Drosophila melanogaster Acn (Acinus, isoform A) [Q9VJ12]

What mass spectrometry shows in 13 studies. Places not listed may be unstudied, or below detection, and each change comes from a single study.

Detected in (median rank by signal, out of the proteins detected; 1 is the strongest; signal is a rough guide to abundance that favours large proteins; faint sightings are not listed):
S2 cells (Drosophila melanogaster with Cricket paralysis virus) | no. 810 of 1400 (1 study)
S2 cells | no. 820 of 1400 (1 study)
S2R+ cells | no. 1500 of 4200 (1 study)
head | no. 1800 of 5300 (3 studies, 1400 to 2700)
prepupa | no. 2300 of 6900 (1 study)
larva | no. 2200 of 5100 (2 studies, 1700 to 2600)
testis | no. 2600 of 5700 (1 study)
whole body | no. 3000 of 4900 (2 studies, 1500 to 4400)

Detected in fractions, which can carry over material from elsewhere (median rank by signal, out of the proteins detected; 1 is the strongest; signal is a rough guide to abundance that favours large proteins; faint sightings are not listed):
Kc167 cells, nucleus | no. 200 of 3600 (1 study)
embryo, nuclear matrix | no. 140 of 1300 (1 study)
embryo, nucleus | no. 470 of 3600 (1 study)
L2-4 cells, final pellet | no. 520 of 3300 (1 study)